# ROHU_020910 (Phosphoenolpyruvate carboxykinase (GTP)) in Labeo rohita [A0A498N0Y6]

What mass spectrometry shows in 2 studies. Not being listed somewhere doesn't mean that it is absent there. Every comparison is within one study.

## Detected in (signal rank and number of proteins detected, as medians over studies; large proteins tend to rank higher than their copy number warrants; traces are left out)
• kidney  no. 110 of 820 (1 study)
• kidney (Labeo rohita with Edwardsiella tarda)  no. 130 of 660 (1 study)
• intestine  no. 290 of 2000 (1 study)